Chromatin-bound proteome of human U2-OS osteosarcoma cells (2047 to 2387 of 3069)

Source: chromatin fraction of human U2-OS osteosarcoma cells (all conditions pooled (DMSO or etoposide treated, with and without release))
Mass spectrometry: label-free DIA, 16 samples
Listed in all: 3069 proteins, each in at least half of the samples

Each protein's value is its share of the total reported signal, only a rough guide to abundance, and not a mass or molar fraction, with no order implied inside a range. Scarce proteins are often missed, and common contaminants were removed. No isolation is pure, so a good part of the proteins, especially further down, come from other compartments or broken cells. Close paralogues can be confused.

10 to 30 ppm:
ATP-binding cassette sub-family C member 4 (ABCC4) — known location: basolateral cell membrane and apical cell membrane
Complex I assembly factor ACAD9, mitochondrial (ACAD9) — known location: mitochondrion
AFG2-interacting ribosome maturation factor (AIRIM) — known location: nucleus and cytoplasm
UDP-N-acetylglucosamine transferase subunit ALG13 (ALG13) — known location: endoplasmic reticulum
Angiomotin (AMOT) — known location: cell junction and tight junction
Rho GTPase-activating protein 21 (ARHGAP21) — known location: Golgi and cell junction
Rho GTPase-activating protein 23 (ARHGAP23)
AT-rich interactive domain-containing protein 1A (ARID1A) — known location: nucleus
AT-rich interactive domain-containing protein 4B (ARID4B) — known location: nucleus and cytoplasm
Polyamine-transporting ATPase 13A2 (ATP13A2) — known location: lysosome and late endosome membrane
V-type proton ATPase 116 kDa subunit a 2 (ATP6V0A2) — known location: cell membrane and endosome membrane
V-type proton ATPase subunit D (ATP6V1D) — known location: membrane and cytoplasmic vesicle
Lipid droplet-regulating VLDL assembly factor AUP1 (AUP1) — known location: endoplasmic reticulum and lipid droplet
BAG family molecular chaperone regulator 3 (BAG3) — known location: nucleus and cytoplasm
BCL-6 corepressor (BCOR) — known location: nucleus
RecQ-like DNA helicase BLM (BLM) — known location: nucleus
Bromodomain and WD repeat-containing protein 3 (BRWD3)
E3 ubiquitin-protein ligase Hakai (CBLL1) — known location: nucleus and nucleoplasm
E3 SUMO-protein ligase CBX4 (CBX4) — known location: nucleus
Coiled-coil domain-containing protein 50 (CCDC50) — known location: cytoplasm
Cyclin-Q (CCNQ)
T-complex protein 1 subunit beta (CCT2) — known location: cytoplasm
T-complex protein 1 subunit eta (CCT7) — known location: cytoplasm
CD2 antigen cytoplasmic tail-binding protein 2 (CD2BP2) — known location: cytoplasm and nucleus
Cell division cycle protein 16 homolog (CDC16) — known location: cytoplasm and cytoskeleton
Cadherin-2 (CDH2) — known location: cell membrane and sarcolemma
Cyclin-dependent kinase 2-associated protein 1 (CDK2AP1/CDK2AP2) — known location: nucleus and chromosome
Threonylcarbamoyladenosine tRNA methylthiotransferase (CDKAL1) — known location: endoplasmic reticulum
CDKN2A-interacting protein (CDKN2AIP) — known location: nucleus and nucleoplasm
Centrosomal protein of 128 kDa (CEP128) — known location: cytoplasm and cytoskeleton
Centrosomal protein of 57 kDa (CEP57) — known location: nucleus and cytoplasm
Cingulin-like protein 1 (CGNL1) — known location: cell junction and tight junction
Charged multivesicular body protein 5 (CHMP5) — known location: cytoplasm and cytosol
Citron Rho-interacting kinase (CIT) — known location: cytoplasm
H(+)/Cl(-) exchange transporter 7 (CLCN7) — known location: lysosome
Dual specificity protein kinase CLK2 (CLK2) — known location: nucleus
Circadian locomoter output cycles protein kaput (CLOCK) — known location: nucleus and cytoplasm
Polyribonucleotide 5'-hydroxyl-kinase Clp1 (CLP1) — known location: nucleus
Clusterin (CLU) — known location: secreted and cytoplasm
CKLF-like MARVEL transmembrane domain-containing protein 6 (CMTM6) — known location: cell membrane and early endosome membrane
CCHC-type zinc finger nucleic acid binding protein (CNBP) — known location: nucleus and cytoplasm
Collagen alpha-1(XIV) chain (COL14A1) — known location: secreted and extracellular space
Collagen alpha-1(XVI) chain (COL16A1) — known location: secreted and extracellular space
Collagen alpha-1(IV) chain (COL4A1) — known location: secreted and extracellular space
Cleavage and polyadenylation specificity factor subunit 6 (CPSF6) — known location: nucleus and nucleoplasm
Cartilage-associated protein (CRTAP) — known location: secreted and extracellular space
Alpha-crystallin B chain (CRYAB) — known location: cytoplasm and nucleus
Citrate synthase, mitochondrial (CS) — known location: mitochondrion
Cytoplasmic FMR1-interacting protein 1 (CYFIP1) — known location: cytoplasm and perinuclear region
Death-associated protein kinase 3 (DAPK3) — known location: nucleus and pml body
5' exonuclease Apollo (DCLRE1B) — known location: chromosome and telomere
DDRGK domain-containing protein 1 (DDRGK1) — known location: endoplasmic reticulum
Probable ATP-dependent RNA helicase DDX28 (DDX28) — known location: nucleus and mitochondrion
Probable ATP-dependent RNA helicase DDX60-like (DDX60L)
DENN domain-containing protein 2B (DENND2B) — known location: cytoplasm and cell cortex
Diacylglycerol O-acyltransferase 1 (DGAT1) — known location: endoplasmic reticulum
Delta(24)-sterol reductase (DHCR24) — known location: endoplasmic reticulum and Golgi
Probable ATP-dependent RNA helicase DHX34 (DHX34)
Putative ATP-dependent RNA helicase DHX57 (DHX57)
Disks large homolog 5 (DLG5) — known location: cell junction and cell membrane
DnaJ homolog subfamily B member 5 (DNAJB5)
DnaJ homolog subfamily C member 8 (DNAJC8) — known location: nucleus
Deoxyribonuclease-1-like 1 (DNASE1L1) — known location: endoplasmic reticulum
Dystrobrevin beta (DTNB) — known location: cytoplasm and postsynaptic density
Dysferlin (DYSF) — known location: cell membrane and sarcolemma
Elongation factor 2 (EEF2) — known location: cytoplasm and nucleus
Early growth response protein 1 (EGR1) — known location: nucleus and cytoplasm
Band 4.1-like protein 5 (EPB41L5) — known location: cytoplasm and cell junction
Erbin (ERBIN) — known location: cell junction and hemidesmosome
DNA repair endonuclease XPF (ERCC4) — known location: nucleus and chromosome
Envoplakin (EVPL) — known location: cell junction and desmosome
Exonuclease 3'-5' domain-containing protein 2 (EXD2) — known location: mitochondrion and nucleus
Protein FAM135A (FAM135A)
Protein FAM98B (FAM98B/FAM98A) — known location: nucleus and cytoplasm
Fanconi anemia group D2 protein (FANCD2) — known location: nucleus
Fatty acid synthase (FASN) — known location: cytoplasm and melanosome
Fas-binding factor 1 (FBF1) — known location: cytoplasm and cytoskeleton
F-box only protein 38 (FBXO38) — known location: cytoplasm and cytosol
NADPH:adrenodoxin oxidoreductase, mitochondrial (FDXR) — known location: mitochondrion
Fos-related antigen 1 (FOSL1) — known location: nucleus
FAD-dependent oxidoreductase domain-containing protein 1 (FOXRED1) — known location: mitochondrion
Far upstream element-binding protein 1 (FUBP1) — known location: nucleus
Neutral alpha-glucosidase AB (GANAB) — known location: endoplasmic reticulum and Golgi
Zinc finger protein GLI2 (GLI2) — known location: nucleus and cytoplasm
Germ cell-less protein-like 1 (GMCL1) — known location: nucleus
Guanine nucleotide-binding protein G(z) subunit alpha (GNAZ) — known location: membrane
Golgi pH regulator A (GPR89A/GPR89B) — known location: Golgi
Putative HLA class I histocompatibility antigen, alpha chain H (HLA-H/HLA-E) — known location: cell membrane
Homeobox-containing protein 1 (HMBOX1) — known location: nucleus and cytoplasm
High mobility group nucleosome-binding domain-containing protein 5 (HMGN5) — known location: nucleus
Basement membrane-specific heparan sulfate proteoglycan core protein (HSPG2) — known location: secreted and extracellular space
Heat shock protein 105 kDa (HSPH1) — known location: cytoplasm
Inhibitor of nuclear factor kappa-B kinase-interacting protein (IKBIP) — known location: endoplasmic reticulum
SOSS complex subunit C (INIP) — known location: nucleus
Integrator complex subunit 13 (INTS13) — known location: nucleus and cytoplasm
Integrator complex subunit 6-like (INTS6L/INTS6)
Integrin beta-1 (ITGB1) — known location: cell membrane and cell projection
Inositol 1,4,5-trisphosphate-gated calcium channel ITPR2 (ITPR2) — known location: endoplasmic reticulum and cytoplasmic vesicle
Jun dimerization protein 2 (JDP2) — known location: nucleus
BTB/POZ domain-containing adapter for CUL3-mediated RhoA degradation protein 3 (KCTD10) — known location: nucleus
Sickle tail protein homolog (KIAA1217) — known location: cytoplasm and cytoskeleton
Kinesin-like protein KIF3C (KIF3C) — known location: cytoplasm and cytoskeleton
Kinesin-1 heavy chain (KIF5B) — known location: cytoplasm and cytoskeleton
Kinesin-like protein KIFC1 (KIFC1) — known location: nucleus and cytoplasm
N-lysine methyltransferase KMT5A (KMT5A) — known location: nucleus and chromosome
Histone-lysine N-methyltransferase KMT5B (KMT5B) — known location: nucleus and chromosome
Histone-lysine N-methyltransferase KMT5C (KMT5C) — known location: nucleus and chromosome
Laminin subunit gamma-2 (LAMC2) — known location: secreted and extracellular space
La-related protein 1 (LARP1) — known location: cytoplasm and cytoplasmic granule
Vesicular integral-membrane protein VIP36 (LMAN2) — known location: endoplasmic reticulum and Golgi
Protein-lysine 6-oxidase (LOX) — known location: secreted and extracellular space
Leucine-rich repeat and calponin homology domain-containing protein 1 (LRCH1) — known location: cytoplasm
Putative RNA-binding protein Luc7-like 2 (LUC7L2) — known location: nucleus and nucleoplasm
Leucine zipper putative tumor suppressor 3 (LZTS3) — known location: synapse and postsynaptic density
Transcription factor Maf (MAF) — known location: nucleus
Membrane-associated guanylate kinase, WW and PDZ domain-containing protein 1 (MAGI1) — known location: cell junction and tight junction
Microtubule-associated protein 1B (MAP1B) — known location: cytoplasm and cytoskeleton
Microtubule-associated protein 4 (MAP4) — known location: cytoplasm and cytoskeleton
Mitogen-activated protein kinase 4 (MAPK4) — known location: cytoplasm and nucleus
MARCKS-related protein (MARCKSL1) — known location: cytoplasm and cytoskeleton
Serine/threonine-protein kinase MARK2 (MARK2) — known location: cell membrane and cytoplasm
Methionine--tRNA ligase, cytoplasmic (MARS1) — known location: cytoplasm and cytosol
Myc-associated zinc finger protein (MAZ) — known location: nucleus
Protein MCM10 homolog (MCM10) — known location: nucleus
Lactadherin (MFGE8) — known location: membrane and secreted
MPN domain-containing protein (MPND)
MAGUK p55 subfamily member 7 (MPP7) — known location: membrane and lateral cell membrane
Large ribosomal subunit protein uL10m (MRPL10) — known location: mitochondrion
Large ribosomal subunit protein uL16m (MRPL16) — known location: mitochondrion
Large ribosomal subunit protein uL18m (MRPL18) — known location: mitochondrion
Large ribosomal subunit protein uL4m (MRPL4) — known location: mitochondrion
Large ribosomal subunit protein mL44 (MRPL44) — known location: mitochondrion
Large ribosomal subunit protein mL46 (MRPL46) — known location: mitochondrion
Large ribosomal subunit protein mL49 (MRPL49) — known location: mitochondrion
Large ribosomal subunit protein mL50 (MRPL50) — known location: mitochondrion
Large ribosomal subunit protein bL9m (MRPL9) — known location: mitochondrion
RNA-binding protein Musashi homolog 1 (MSI1) — known location: cytoplasm and nucleus
MSL complex subunit 3 (MSL3) — known location: nucleus
Mitochondrial fission regulator 1-like (MTFR1L) — known location: mitochondrion
SOSS complex subunit B2 (NABP1) — known location: nucleus
Condensin complex subunit 1 (NCAPD2) — known location: nucleus and cytoplasm
Condensin complex subunit 3 (NCAPG) — known location: nucleus and cytoplasm
Condensin complex subunit 2 (NCAPH) — known location: nucleus and cytoplasm
Nuclear factor related to kappa-B-binding protein (NFRKB) — known location: nucleus
NHS-like protein 3 (NHSL3)
Nitric oxide-associated protein 1 (NOA1) — known location: mitochondrion
Protein NPAT (NPAT) — known location: nucleus and cajal body
Nuclear receptor subfamily 2 group F member 6 (NR2F6) — known location: nucleus
5'-nucleotidase domain-containing protein 2 (NT5DC2) — known location: cytoplasm
Nuclear ubiquitous casein and cyclin-dependent kinase substrate 1 (NUCKS1) — known location: nucleus and chromosome
NTF2-related export protein 1 (NXT1) — known location: nucleus and cytoplasm
Protein odr-4 homolog (ODR4) — known location: membrane
Prolyl 3-hydroxylase 1 (P3H1) — known location: endoplasmic reticulum and secreted
Prolyl 4-hydroxylase subunit alpha-1 (P4HA1) — known location: endoplasmic reticulum
Prolyl 4-hydroxylase subunit alpha-2 (P4HA2) — known location: endoplasmic reticulum
Poly [ADP-ribose] polymerase 2 (PARP2) — known location: nucleus and chromosome
InaD-like protein (PATJ) — known location: cell junction and tight junction
Polycomb group RING finger protein 6 (PCGF6) — known location: nucleus
Peptide deformylase, mitochondrial (PDF) — known location: mitochondrion
PDZ and LIM domain protein 3 (PDLIM3) — known location: cytoplasm and myofibril
Inactive tyrosine-protein kinase PEAK1 (PEAK1) — known location: cytoplasm and cytoskeleton
Membrane-associated progesterone receptor component 2 (PGRMC2) — known location: membrane and nucleus
Histone lysine demethylase PHF8 (PHF8) — known location: nucleus and nucleolus
D-3-phosphoglycerate dehydrogenase (PHGDH)
Protein PIMREG (PIMREG) — known location: nucleus and nucleolus
Urokinase plasminogen activator surface receptor (PLAUR) — known location: cell membrane and cell projection
Polymerase delta-interacting protein 2 (POLDIP2) — known location: mitochondrion and nucleus
DNA-directed RNA polymerase II subunit GRINL1A (POLR2M) — known location: nucleus
RING-type E3 ubiquitin-protein ligase PPIL2 (PPIL2) — known location: nucleus
Protein phosphatase 1 regulatory subunit 12A (PPP1R12A) — known location: cytoplasm and cytoskeleton
RelA-associated inhibitor (PPP1R13L) — known location: cytoplasm and nucleus
PRKR-interacting protein 1 (PRKRIP1) — known location: nucleus and nucleolus
Pre-mRNA-splicing factor 18 (PRPF18) — known location: nucleus
Pre-mRNA-splicing factor 38B (PRPF38B) — known location: nucleus
Proline-rich protein 14 (PRR14) — known location: chromosome and nucleus
Proline-rich protein 3 (PRR3)
Ras-related protein Rab-18 (RAB18) — known location: endoplasmic reticulum and Golgi
Small ribosomal subunit protein RACK1 (RACK1) — known location: cell membrane and cytoplasm
CAAX prenyl protease 2 (RCE1) — known location: endoplasmic reticulum
Protein RER1 (RER1) — known location: Golgi
Man(5)GlcNAc(2)-PP-dolichol translocation protein RFT1 (RFT1) — known location: endoplasmic reticulum
Transcription factor RFX3 (RFX3) — known location: nucleus
Retinitis pigmentosa 9 protein (RP9) — known location: nucleus
Small ribosomal subunit protein eS21 (RPS21) — known location: cytoplasm and cytosol
RING finger and SPRY domain-containing protein 1 (RSPRY1) — known location: secreted
RING1 and YY1-binding protein (RYBP) — known location: nucleus and cytoplasm
Sarcoma antigen 1 (SAGE1) — known location: nucleus
Protein SCAI (SCAI) — known location: membrane and nucleus
Lysosome membrane protein 2 (SCARB2) — known location: lysosome
Sentrin-specific protease 2 (SENP2) — known location: nucleus and nuclear pore complex
SERPINE1 mRNA-binding protein 1 (SERBP1) — known location: cytoplasm and nucleus
SH3KBP1-binding protein 1 (SHKBP1) — known location: lysosome
Serine hydroxymethyltransferase, mitochondrial (SHMT2) — known location: mitochondrion and cytoplasm
Neutral amino acid transporter B(0) (SLC1A5) — known location: cell membrane and melanosome
Mitochondrial thiamine pyrophosphate carrier (SLC25A19) — known location: mitochondrion
Long-chain fatty acid transport protein 4 (SLC27A4) — known location: endoplasmic reticulum
Equilibrative nucleoside transporter 1 (SLC29A1) — known location: basolateral cell membrane and apical cell membrane
Zinc transporter 7 (SLC30A7) — known location: Golgi and cytoplasmic vesicle
Solute carrier family 35 member B1 (SLC35B1) — known location: endoplasmic reticulum
Structural maintenance of chromosomes protein 1B (SMC1B) — known location: nucleus and chromosome
Smoothelin (SMTN) — known location: cytoplasm and cytoskeleton
Staphylococcal nuclease domain-containing protein 1 (SND1) — known location: cytoplasm and nucleus
Sp110 nuclear body protein (SP110) — known location: nucleus
Nuclear body protein SP140 (SP140/SP140L) — known location: nucleus and pml body
Cytospin-A (SPECC1L) — known location: cytoplasm and cytoskeleton
Mitochondrial inner membrane m-AAA protease component paraplegin (SPG7) — known location: mitochondrion
Spindlin-2B (SPIN2B) — known location: nucleus
E3 ubiquitin-protein ligase CHIP (STUB1) — known location: cytoplasm and nucleus
Transcription initiation factor TFIID subunit 4 (TAF4) — known location: nucleus
Transcription initiation factor TFIID subunit 7 (TAF7) — known location: nucleus
RISC-loading complex subunit TARBP2 (TARBP2) — known location: cytoplasm and perinuclear region
F-box-like/WD repeat-containing protein TBL1XR1 (TBL1XR1) — known location: nucleus
T-complex protein 1 subunit alpha (TCP1) — known location: cytoplasm and cytosol
THAP domain-containing protein 11 (THAP11) — known location: nucleus and cytoplasm
Thymocyte nuclear protein 1 (THYN1) — known location: nucleus
Mitochondrial import inner membrane translocase subunit Tim13 (TIMM13) — known location: mitochondrion
Transmembrane emp24 domain-containing protein 1 (TMED1) — known location: cell membrane and endoplasmic reticulum
DNA topoisomerase I, mitochondrial (TOP1MT) — known location: mitochondrion
E3 ubiquitin-protein ligase Topors (TOPORS) — known location: nucleus and pml body
Transcription intermediary factor 1-alpha (TRIM24) — known location: nucleus and cytoplasm
Tetraspanin-9 (TSPAN9) — known location: membrane
Tetratricopeptide repeat protein 17 (TTC17) — known location: cytoplasm and cell membrane
Twinkle mtDNA helicase (TWNK) — known location: mitochondrion
Ubinuclein-2 (UBN2)
E3 ubiquitin-protein ligase UBR5 (UBR5) — known location: nucleus and cytoplasm
UDP-glucose:glycoprotein glucosyltransferase 1 (UGGT1) — known location: endoplasmic reticulum
Vesicle transport through interaction with t-SNAREs homolog 1B (VTI1B) — known location: early endosome membrane and late endosome membrane
WD repeat-containing protein 70 (WDR70)
Zinc finger and BTB domain-containing protein 4 (ZBTB4) — known location: nucleus and chromosome
Zinc finger and BTB domain-containing protein 45 (ZBTB45/ZBTB20) — known location: nucleus
Zinc finger and BTB domain-containing protein 9 (ZBTB9) — known location: nucleus
Zinc finger CCCH domain-containing protein 3 (ZC3H3) — known location: nucleus
Zinc finger CCHC domain-containing protein 17 (ZCCHC17) — known location: nucleus and nucleolus
Zinc finger CCHC domain-containing protein 7 (ZCCHC7) — known location: nucleus and nucleolus
Zinc finger translocation-associated protein (ZFTA)
Zinc finger MYM-type protein 2 (ZMYM2) — known location: nucleus
BUB3-interacting and GLEBS motif-containing protein ZNF207 (ZNF207) — known location: nucleus and chromosome
Zinc finger protein 280D (ZNF280D) — known location: nucleus
Zinc finger protein 32 (ZNF32) — known location: nucleus
Zinc finger protein 385A (ZNF385A) — known location: cytoplasm and nucleus
Zinc finger protein 512B (ZNF512B) — known location: nucleus
Zinc finger protein 646 (ZNF646) — known location: nucleus
Zinc finger protein 687 (ZNF687) — known location: cytoplasm and nucleus
Zinc finger protein 787 (ZNF787) — known location: nucleus
Uncharacterized protein ZSWIM9 (ZSWIM9)

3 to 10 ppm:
Aprataxin (APTX) — known location: nucleus and nucleoplasm
Armadillo repeat-containing protein 1 (ARMC1) — known location: cytoplasm and mitochondrion
V-type proton ATPase subunit C 1 (ATP6V1C1) — known location: cytoplasmic vesicle and secretory vesicle
Tyrosine-protein kinase receptor UFO (AXL) — known location: cell membrane
Beta-1,4-galactosyltransferase 7 (B4GALT7) — known location: Golgi
BRISC and BRCA1-A complex member 2 (BABAM2) — known location: cytoplasm and nucleus
Basic helix-loop-helix ARNT-like protein 1 (BMAL1) — known location: nucleus and cytoplasm
BRI3-binding protein (BRI3BP) — known location: mitochondrion
Coiled-coil domain-containing protein 66 (CCDC66) — known location: cytoplasm and cytoskeleton
Cell division control protein 6 homolog (CDC6) — known location: nucleus and cytoplasm
Cyclin-dependent kinase 12 (CDK12) — known location: nucleus
CDK5 regulatory subunit-associated protein 3 (CDK5RAP3) — known location: endoplasmic reticulum and cytoplasm
Cyclin-dependent kinase 9 (CDK9) — known location: nucleus and cytoplasm
Centrosomal AT-AC splicing factor (CENATAC) — known location: cytoplasm and cytoskeleton
Centrosomal protein of 120 kDa (CEP120) — known location: cytoplasm and cytoskeleton
Chondroitin sulfate synthase 2 (CHPF) — known location: Golgi and cytoplasm
Calmin (CLMN) — known location: membrane
Metal transporter CNNM3 (CNNM3) — known location: cell membrane
Cold shock domain-containing protein E1 (CSDE1) — known location: cytoplasm and stress granule
Casein kinase I isoform epsilon (CSNK1E) — known location: cytoplasm and nucleus
DCN1-like protein 3 (DCUN1D3) — known location: cell membrane and cytoplasm
Dehydrogenase/reductase SDR family member 7B (DHRS7B) — known location: endoplasmic reticulum
Kinetochore-associated protein DSN1 homolog (DSN1) — known location: nucleus and chromosome
Cytoplasmic dynein 1 heavy chain 1 (DYNC1H1) — known location: cytoplasm and cytoskeleton
Transcription factor E2F6 (E2F6) — known location: nucleus
RNA polymerase II elongation factor ELL (ELL) — known location: nucleus and cajal body
Elongin-A (ELOA) — known location: nucleus
Elongin-C (ELOC) — known location: nucleus
N-acetyltransferase ESCO1 (ESCO1) — known location: nucleus and chromosome
Nuclease EXOG, mitochondrial (EXOG) — known location: mitochondrion
FAST kinase domain-containing protein 2, mitochondrial (FASTKD2) — known location: mitochondrion
Forkhead box protein K1 (FOXK1) — known location: nucleus and cytoplasm
RNA-binding protein FXR2 (FXR2) — known location: cytoplasm and cytoplasmic ribonucleoprotein granule
GATA zinc finger domain-containing protein 1 (GATAD1) — known location: nucleus
Stalled ribosome sensor GCN1 (GCN1) — known location: cytoplasm
Ganglioside-induced differentiation-associated protein 1 (GDAP1) — known location: mitochondrion and cytoplasm
PDZ domain-containing protein GIPC1 (GIPC1) — known location: cytoplasm and membrane
Guanine nucleotide-binding protein subunit alpha-13 (GNA13) — known location: cell membrane and melanosome
Glycerol-3-phosphate dehydrogenase, mitochondrial (GPD2) — known location: mitochondrion
2-Hydroxyacid oxidase 1 (HAO1) — known location: peroxisome
Little elongation complex subunit 1 (ICE1) — known location: nucleus and cajal body
Integrator complex subunit 12 (INTS12) — known location: nucleus
Integrator complex subunit 7 (INTS7) — known location: nucleus and chromosome
Integrin alpha-3 (ITGA3) — known location: cell membrane and cell projection
Integrin alpha-6 (ITGA6) — known location: cell membrane
KAT8 regulatory NSL complex subunit 2 (KANSL2) — known location: nucleus and mitochondrion
Chromosome-associated kinesin KIF4A (KIF4A) — known location: nucleus and cytoplasm
DNA/RNA-binding protein KIN17 (KIN) — known location: nucleus and cytoplasm
Leucine-rich repeat flightless-interacting protein 2 (LRRFIP2)
7SK snRNA methylphosphate capping enzyme (MEPCE) — known location: nucleus
Calcium uptake protein 1, mitochondrial (MICU1) — known location: mitochondrion
Protein MIS12 homolog (MIS12) — known location: chromosome and centromere
Monofunctional C1-tetrahydrofolate synthase, mitochondrial (MTHFD1L) — known location: mitochondrion
Myosin-11 (MYH11) — known location: melanosome
NADH dehydrogenase [ubiquinone] 1 alpha subcomplex subunit 1 (NDUFA1) — known location: mitochondrion
NADH dehydrogenase [ubiquinone] 1 alpha subcomplex assembly factor 4 (NDUFAF4) — known location: mitochondrion and membrane
NLR family member X1 (NLRX1) — known location: mitochondrion
Oxysterol-binding protein-related protein 10 (OSBPL10) — known location: cytoplasm and cytoskeleton
Partitioning defective 6 homolog gamma (PARD6G) — known location: cytoplasm and cell membrane
Pre-mRNA cleavage complex 2 protein Pcf11 (PCF11) — known location: nucleus
PEST proteolytic signal-containing nuclear protein (PCNP) — known location: nucleus
Phosphatidylinositol 4-phosphate 3-kinase C2 domain-containing subunit alpha (PIK3C2A) — known location: cell membrane and cytoplasmic vesicle
Pleckstrin homology domain-containing family A member 7 (PLEKHA7) — known location: cell junction and adherens junction
Polyamine-modulated factor 1 (PMF1) — known location: nucleus and chromosome
Protein-serine O-palmitoleoyltransferase porcupine (PORCN) — known location: endoplasmic reticulum
Peptidyl-prolyl cis-trans isomerase-like 4 (PPIL4) — known location: nucleus
Receptor-type tyrosine-protein phosphatase kappa (PTPRK) — known location: cell junction and adherens junction
Ras-related protein Rab-34 (RAB34) — known location: cytoplasm and Golgi
RNA guanine-N7 methyltransferase activating subunit (RAMAC) — known location: nucleus
Regulation of nuclear pre-mRNA domain-containing protein 1A (RPRD1A) — known location: nucleus
Retinoic acid receptor RXR-beta (RXRB) — known location: nucleus and cytoplasm
Protein S100-A8 (S100A8) — known location: secreted and cytoplasm
Spliceosome associated factor 3, U4/U6 recycling protein (SART3) — known location: nucleus and nucleoplasm
Syndecan-4 (SDC4) — known location: membrane and secreted
Succinate dehydrogenase [ubiquinone] iron-sulfur subunit, mitochondrial (SDHB) — known location: mitochondrion
E3 ubiquitin-protein ligase SHPRH (SHPRH)
Solute carrier family 25 member 16 (SLC25A16) — known location: mitochondrion
Structure-specific endonuclease subunit SLX4 (SLX4) — known location: nucleus
Mothers against decapentaplegic homolog 3 (SMAD3) — known location: cytoplasm and nucleus
U11/U12 small nuclear ribonucleoprotein 35 kDa protein (SNRNP35) — known location: nucleus
U11/U12 small nuclear ribonucleoprotein 48 kDa protein (SNRNP48) — known location: nucleus
Antigen peptide transporter 2 (TAP2) — known location: endoplasmic reticulum
Transcription factor Dp-1 (TFDP1) — known location: nucleus and cytoplasm
Protein timeless homolog (TIMELESS) — known location: nucleus and chromosome
Transmembrane protein 50A (TMEM50A) — known location: membrane
DNA topoisomerase 3-alpha (TOP3A) — known location: mitochondrion
Ubiquilin-4 (UBQLN4) — known location: nucleus and cytoplasm
Ubiquitin domain-containing protein 1 (UBTD1)
E3 UFM1-protein ligase 1 (UFL1) — known location: endoplasmic reticulum and cytoplasm
Vinculin (VCL) — known location: cell membrane and cell junction
Protein YIF1B (YIF1B) — known location: endoplasmic reticulum and Golgi
14-3-3 protein eta (YWHAH)
Zinc finger protein OZF (ZNF146) — known location: nucleus
Zinc finger protein 580 (ZNF580) — known location: nucleus
Zinc finger protein 608 (ZNF608)
U2 small nuclear ribonucleoprotein auxiliary factor 35 kDa subunit-related protein 2 (ZRSR2) — known location: nucleus